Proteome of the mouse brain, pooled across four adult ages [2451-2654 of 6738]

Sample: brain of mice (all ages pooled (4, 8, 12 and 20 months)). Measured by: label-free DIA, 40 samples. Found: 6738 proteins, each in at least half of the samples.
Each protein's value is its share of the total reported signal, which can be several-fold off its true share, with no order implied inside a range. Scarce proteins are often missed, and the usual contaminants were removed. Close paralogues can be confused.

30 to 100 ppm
- Aarsd1 – Alanyl-tRNA editing protein Aarsd1 [Q3THG9]
- Abcb1a – ATP-dependent translocase ABCB1 [P21447]
- Abce1 – ATP-binding cassette sub-family E member 1 [P61222]
- Abhd11 – sn-1-specific diacylglycerol lipase ABHD11 [Q8K4F5]
- Abhd14b – Putative protein-lysine deacylase ABHD14B [Q8VCR7]
- Ablim3 – Actin-binding LIM protein 3 [Q69ZX8]
- Acads – Short-chain specific acyl-CoA dehydrogenase, mitochondrial [Q07417]
- Acy1 – Aminoacylase-1 [Q99JW2]
- Adgrl3 – Adhesion G protein-coupled receptor L3 [Q80TS3]
- Adprs – ADP-ribosylhydrolase ARH3 [Q8CG72]
- Ago2 – Protein argonaute-2 [Q8CJG0]
- Agpat5 – 1-acyl-sn-glycerol-3-phosphate acyltransferase epsilon [Q9D1E8]
- Aldh18a1 – Delta-1-pyrroline-5-carboxylate synthase [Q9Z110]
- Aldh3b1 – Aldehyde dehydrogenase family 3 member B1 [Q80VQ0]
- Ankrd63 – Ankyrin repeat domain-containing protein 63 [A2ARS0]
- Anxa3 – Annexin A3 [O35639]
- Ap3s2 – AP-3 complex subunit sigma-2 [Q8BSZ2]
- Arfip2 – Arfaptin-2 [Q8K221]
- Arhgap26 – Rho GTPase-activating protein 26 [Q6ZQ82]
- Arhgef9 – Rho guanine nucleotide exchange factor 9 [Q3UTH8]
- Armc6 – Armadillo repeat-containing protein 6 [Q8BNU0]
- Atg7 – Ubiquitin-like modifier-activating enzyme ATG7 [Q9D906]
- Atp6v0a1 – V-type proton ATPase subunit a [K3W4T3]
- Atpaf1 – ATP synthase mitochondrial F1 complex assembly factor 1 [Q811I0]
- Bcas3 – BCAS3 microtubule associated cell migration factor [Q8CCN5]
- Bcs1l – Mitochondrial chaperone BCS1 [Q9CZP5]
- Begain – Brain-enriched guanylate kinase-associated protein [Q68EF6]
- Cacnb1 – Voltage-dependent L-type calcium channel subunit beta-1 [Q8R3Z5]
- Cadps2 – Calcium-dependent secretion activator 2 [Q8BYR5]
- Cbr4 – 3-oxoacyl-[acyl-carrier-protein] reductase [Q91VT4]
- Ccdc92 – Coiled-coil domain-containing protein 92 [Q8VDN4]
- Cd38 – ADP-ribosyl cyclase/cyclic ADP-ribose hydrolase 1 [P56528]
- Cdc42bpa – Serine/threonine-protein kinase MRCK alpha [Q3UU96]
- Cep170 – Centrosomal protein of 170 kDa [Q6A065]
- Cep170b – Centrosomal protein of 170 kDa protein B [Q80U49]
- Chadl – Chondroadherin-like protein [E9Q7T7]
- Chgb – Secretogranin-1 [P16014]
- Chl1 – Neural cell adhesion molecule L1-like protein [P70232]
- Chmp1a – Charged multivesicular body protein 1a [Q921W0]
- Clcn4 – H(+)/Cl(-) exchange transporter 4 [Q61418]
- Coa3 – Cytochrome c oxidase assembly factor 3 homolog, mitochondrial [Q9D2R6]
- Coa7 – Cytochrome c oxidase assembly factor 7 [Q921H9]
- Copg1 – Coatomer subunit gamma-1 [Q9QZE5]
- Cpne4 – Copine-4 [Q8BLR2]
- Crat – Carnitine O-acetyltransferase [P47934]
- Crip1 – Cysteine-rich protein 1 [P63254]
- Crtc1 – CREB-regulated transcription coactivator 1 [Q68ED7]
- Csnk1e – Casein kinase I isoform epsilon [Q9JMK2]
- Ctnna1 – Catenin alpha-1 [P26231]
- Ctsf – Cathepsin F [Q9R013]
- Dao – D-amino-acid oxidase [P18894]
- Ddx19a – ATP-dependent RNA helicase DDX19A [Q61655]
- Dek – Protein DEK [Q7TNV0]
- Dguok – Deoxyguanosine kinase, mitochondrial [Q9QX60]
- Dnajb11 – DnaJ homolog subfamily B member 11 [Q99KV1]
- Dnajb4 – DnaJ homolog subfamily B member 4 [Q9D832]
- Drap1 – Dr1-associated corepressor [Q9D6N5]
- Eea1 – Early endosome antigen 1 [Q8BL66]
- Eftud2 – 116 kDa U5 small nuclear ribonucleoprotein component [O08810]
- Eif1ax – Eukaryotic translation initiation factor 1A, X-chromosomal [Q8BMJ3]
- Eif3j1/Eif3j2 – Eukaryotic translation initiation factor 3 subunit J-A [Q3UGC7]
- Elfn2 – Protein phosphatase 1 regulatory subunit 29 [Q68FM6]
- Elmod1 – ELMO domain-containing protein 1 [Q3V1U8]
- Elp1 – Elongator complex protein 1 [Q7TT37]
- Emc2 – ER membrane protein complex subunit 2 [Q9CRD2]
- Emd – Emerin [O08579]
- Eno3 – Beta-enolase [P21550]
- Erh – Enhancer of rudimentary homolog [P84089]
- F3 – Tissue factor [P20352]
- Fam120c – Constitutive coactivator of PPAR-gamma-like protein 2 [Q8C3F2]
- Fam169a – Soluble lamin-associated protein of 75 kDa [Q5XG69]
- Fdxr – NADPH:adrenodoxin oxidoreductase, mitochondrial [Q61578]
- Flna – Filamin-A [Q8BTM8]
- Fnbp1 – Formin-binding protein 1 [Q80TY0]
- Gamt – Guanidinoacetate N-methyltransferase [O35969]
- Gba2 – Non-lysosomal glucosylceramidase [Q69ZF3]
- Gcat – 2-amino-3-ketobutyrate coenzyme A ligase, mitochondrial [O88986]
- Ggps1 – Geranylgeranyl pyrophosphate synthase [Q9WTN0]
- Ghitm – Growth hormone-inducible transmembrane protein [Q91VC9]
- Glg1 – Golgi apparatus protein 1 [Q61543]
- Gna14 – Guanine nucleotide-binding protein subunit alpha-14 [P30677]
- Grn – Progranulin [P28798]
- Gstt1 – Glutathione S-transferase theta-1 [Q64471]
- Gtpbp1 – GTP-binding protein 1 [O08582]
- Gucy1a2 – Guanylate cyclase [F8VQK3]
- Gyg1 – Glycogenin-1 [Q9R062]
- Habp4 – Intracellular hyaluronan-binding protein 4 [Q9JKS5]
- Hebp1 – Heme-binding protein 1 [Q9R257]
- Hip1 – Huntingtin-interacting protein 1 [Q8VD75]
- Hip1r – Huntingtin-interacting protein 1-related protein [Q9JKY5]
- Hsd17b11 – Estradiol 17-beta-dehydrogenase 11 [Q9EQ06]
- Htra2 – Serine protease HTRA2, mitochondrial [Q9JIY5]
- Iars1 – Isoleucine--tRNA ligase, cytoplasmic [Q8BU30]
- Ier3ip1 – Immediate early response 3-interacting protein 1 [Q9CR20]
- Inf2 – Inverted formin-2 [Q0GNC1]
- Itih3 – Inter-alpha-trypsin inhibitor heavy chain H3 [Q61704]
- Itm2b – Integral membrane protein 2B [O89051]
- Lgi2 – Leucine-rich repeat LGI family member 2 [Q8K4Z0]
- Lin7b – Protein lin-7 homolog B [O88951]
- Lman1 – Protein ERGIC-53 [Q9D0F3]
- Lsm2 – U6 snRNA-associated Sm-like protein LSm2 [O35900]
- Lsm8 – U6 snRNA-associated Sm-like protein LSm8 [Q6ZWM4]
- Ly6c1 – Lymphocyte antigen 6C1 [P0CW02]
- Magi1 – Membrane-associated guanylate kinase, WW and PDZ domain-containing protein 1 [Q6RHR9]
- Map7 – Ensconsin [O88735]
- Marchf5 – E3 ubiquitin-protein ligase MARCHF5 [Q3KNM2]
- Mblac2 – Acyl-coenzyme A thioesterase MBLAC2 [Q8BL86]
- Mboat7 – Membrane-bound acylglycerophosphatidylinositol O-acyltransferase MBOAT7 [Q8CHK3]
- Me2 – NAD-dependent malic enzyme, mitochondrial [Q99KE1]
- Micu3 – Calcium uptake protein 3, mitochondrial [Q9CTY5]
- Mpp3 – MAGUK p55 subfamily member 3 [O88910]
- Mrps16 – Small ribosomal subunit protein bS16m [Q9CPX7]
- mt-Nd2 – NADH-ubiquinone oxidoreductase chain 2 [P03893]
- Mtmr9 – Myotubularin-related protein 9 [Q9Z2D0]
- Mtx3 – Metaxin [D3YTP3]
- Naa15 – N-alpha-acetyltransferase 15, NatA auxiliary subunit [Q80UM3]
- Nectin1 – Nectin-1 [Q9JKF6]
- Nedd4l – E3 ubiquitin-protein ligase NEDD4-like [Q8CFI0]
- Nf1 – Neurofibromin [Q04690]
- Nlgn4l – Neuroligin 4-like [B0F2B4]
- Nme3 – Nucleoside diphosphate kinase 3 [Q9WV85]
- Nomo1 – BOS complex subunit NOMO1 [Q6GQT9]
- Nop56 – Nucleolar protein 56 [Q9D6Z1]
- Nos1 – Nitric oxide synthase 1 [Q9Z0J4]
- Nudt18 – 8-oxo-dGDP phosphatase NUDT18 [Q3U2V3]
- Nudt5 – ADP-sugar pyrophosphatase [Q9JKX6]
- Nup93 – Nuclear pore complex protein Nup93 [Q8BJ71]
- Ocrl – Inositol polyphosphate 5-phosphatase OCRL [Q6NVF0]
- Oxa1l – Mitochondrial inner membrane protein OXA1L [Q8BGA9]
- Pcbd1 – Pterin-4-alpha-carbinolamine dehydratase [P61458]
- Pcyt1a – Choline-phosphate cytidylyltransferase A [P49586]
- Pdk1 – [Pyruvate dehydrogenase (acetyl-transferring)] kinase isozyme 1, mitochondrial [Q8BFP9]
- Pdxdc1 – Pyridoxal-dependent decarboxylase domain-containing protein 1 [Q99K01]
- Pik3c3 – Phosphatidylinositol 3-kinase catalytic subunit type 3 [Q6PF93]
- Plcg1 – 1-phosphatidylinositol 4,5-bisphosphate phosphodiesterase gamma-1 [Q62077]
- Plin3 – Perilipin-3 [Q9DBG5]
- Poldip3 – Polymerase delta-interacting protein 3 [Q8BG81]
- Ppm1b – Protein phosphatase 1B [P36993]
- Ppm1f – Protein phosphatase 1F [Q8CGA0]
- Prpf6 – Pre-mRNA-processing factor 6 [Q91YR7]
- Prpf8 – Pre-mRNA-processing-splicing factor 8 [Q99PV0]
- Prpsap1 – Phosphoribosyl pyrophosphate synthase-associated protein 1 [Q9D0M1]
- Psmf1 – Proteasome inhibitor PI31 subunit [Q8BHL8]
- Ptp4a1 – Protein tyrosine phosphatase type IVA 1 [Q63739]
- QNG1 – Queuosine 5'-phosphate N-glycosylase/hydrolase [G3X8U3]
- Rab9b – Ras-related protein Rab-9B [Q8BHH2]
- Rangap1 – Ran GTPase-activating protein 1 [P46061]
- Rasa1 – RAS p21 protein activator 1 [E9PYG6]
- Rcan1 – Calcipressin-1 [Q9JHG6]
- Rimbp2 – RIMS-binding protein 2 [Q80U40]
- Rlbp1 – Retinaldehyde-binding protein 1 [Q9Z275]
- Scarb2 – Lysosome membrane protein 2 [O35114]
- Scrg1 – Scrapie-responsive protein 1 [O88745]
- Scrn3 – Secernin-3 [Q3TMH2]
- Scyl1 – N-terminal kinase-like protein [Q9EQC5]
- Serac1 – Protein SERAC1 [Q3U213]
- Sf3b1 – Splicing factor 3B subunit 1 [Q99NB9]
- Sh3glb1 – Endophilin-B1 [Q9JK48]
- Shmt2 – Serine hydroxymethyltransferase, mitochondrial [Q9CZN7]
- Sipa1l1 – Signal-induced proliferation-associated 1-like protein 1 [Q8C0T5]
- Slc14a1 – Urea transporter 1 [Q8VHL0]
- Slc16a1 – Monocarboxylate transporter 1 [P53986]
- Slc1a6 – Excitatory amino acid transporter 4 [O35544]
- Slc25a10 – Mitochondrial dicarboxylate carrier [Q9QZD8]
- Slc25a27 – Mitochondrial uncoupling protein 4 [Q9D6D0]
- Slc25a42 – Mitochondrial coenzyme A transporter SLC25A42 [Q8R0Y8]
- Slc2a13 – Proton myo-inositol cotransporter [Q3UHK1]
- Snrnp40 – U5 small nuclear ribonucleoprotein 40 kDa protein [Q6PE01]
- Snrpa1 – U2 small nuclear ribonucleoprotein A' [P57784]
- Snx5 – Sorting nexin-5 [Q9D8U8]
- Sqor – Sulfide:quinone oxidoreductase, mitochondrial [Q9R112]
- Srpk2 – SRSF protein kinase 2 [O54781]
- Strip1 – Striatin-interacting protein 1 [Q8C079]
- Stxbp3 – Syntaxin-binding protein 3 [Q60770]
- Synrg – Synergin gamma [Q5SV85]
- Syt3 – Synaptotagmin-3 [O35681]
- Tbc1d13 – TBC1 domain family member 13 [Q8R3D1]
- Tm9sf2 – Transmembrane 9 superfamily member 2 [P58021]
- Tm9sf4 – Transmembrane 9 superfamily member 4 [Q8BH24]
- Tmem14c – Transmembrane protein 14C [Q9CQN6]
- Tmem43 – Transmembrane protein 43 [Q9DBS1]
- Tnik – Traf2 and NCK-interacting protein kinase [P83510]
- Tra2a – Transformer-2 protein homolog alpha [Q6PFR5]
- Trmt112 – Multifunctional methyltransferase subunit TRM112-like protein [Q9DCG9]
- Trnt1 – CCA tRNA nucleotidyltransferase 1, mitochondrial [Q8K1J6]
- Tsc1 – Hamartin [Q9EP53]
- Ttll12 – Tubulin--tyrosine ligase-like protein 12 [Q3UDE2]
- Txndc5 – Thioredoxin domain-containing protein 5 [Q91W90]
- Uap1l1 – UDP-N-acetylhexosamine pyrophosphorylase-like protein 1 [Q3TW96]
- Vps50 – Syndetin [Q8CI71]
- Wdfy3 – WD repeat and FYVE domain-containing protein 3 [Q6VNB8]
- Wdr54 – WD repeat-containing protein 54 [Q9R0D8]
- Wipf2 – WAS/WASL-interacting protein family member 2 [Q6PEV3]
- Wnk2 – Serine/threonine-protein kinase WNK2 [Q3UH66]
- Yipf5 – Protein YIPF5 [Q9EQQ2]
- Zyx – Zyxin [Q62523]

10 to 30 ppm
- Acap2 – Arf-GAP with coiled-coil, ANK repeat and PH domain-containing protein 2 [Q6ZQK5]
- Cbs – Cystathionine beta-synthase [Q91WT9]
- Gga1 – ADP-ribosylation factor-binding protein GGA1 [Q8R0H9]
- Mlycd – Malonyl-CoA decarboxylase, mitochondrial [Q99J39]
- Prodh – Proline dehydrogenase 1, mitochondrial [Q9WU79]
- Sart1 – U4/U6.U5 tri-snRNP-associated protein 1 [Q9Z315]
- Sgsm1 – Small G protein signaling modulator 1 [Q8BPQ7]
- Trp53i11 – Tumor protein p53-inducible protein 11 [Q4QQM4]